Zea mays LOC100193672, 60S ribosomal protein L33-B

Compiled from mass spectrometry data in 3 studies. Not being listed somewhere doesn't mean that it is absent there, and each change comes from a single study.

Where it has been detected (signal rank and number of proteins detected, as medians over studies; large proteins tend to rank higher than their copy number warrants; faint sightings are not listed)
root (Zea mays with Herbaspirillum seropedicae): no. 280 of 1000 (1 study)
root: no. 670 of 990 (1 study)

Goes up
PEG osmotic stress vs control in tolerant line [leaves of popcorn maize seedlings of the osmotic-tolerant inbred line 1824-2]: quantified only in Tolerant PEG (n=3)
PEG osmotic stress vs control in sensitive line [leaves of popcorn maize seedlings of the osmotic-sensitive inbred line 1877-3]: quantified only in Sensitive PEG (n=3)